== Gallus gallus PSPC1 – Paraspeckle component 1 [Q5ZK88] ==

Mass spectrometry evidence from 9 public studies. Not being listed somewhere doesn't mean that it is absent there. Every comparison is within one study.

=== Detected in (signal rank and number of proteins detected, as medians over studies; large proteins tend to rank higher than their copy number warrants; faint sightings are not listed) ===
bursa of Fabricius (Gallus gallus with Reticuloendotheliosis virus)  rank 430 of 5600 (1 study)
brain  rank 820 of 6300 (1 study)
DT40 cells  rank 760 of 5100 (2 studies, 610 to 900)
DF-1 cells  rank 640 of 2800 (1 study)
DF-1 cells (Gallus gallus with Infectious bursal disease virus)  rank 670 of 2900 (1 study)
embryonic fibroblasts  rank 610 of 2300 (1 study)
midbrain  rank 1100 of 5800 (1 study)
liver  rank 1400 of 5300 (1 study)

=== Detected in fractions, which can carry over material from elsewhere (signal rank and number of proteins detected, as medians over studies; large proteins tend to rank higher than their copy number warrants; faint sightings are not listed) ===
DT40 cells, chromatin  rank 97 of 4200 (1 study)

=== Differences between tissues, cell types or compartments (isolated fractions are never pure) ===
Gallus gallus embryo cells | migrasomes (collagen) vs cell body | 2.4x lower (n=3)
Gallus gallus embryo cells | migrasomes (trypsin) vs cell body | 2.5x lower (n=2)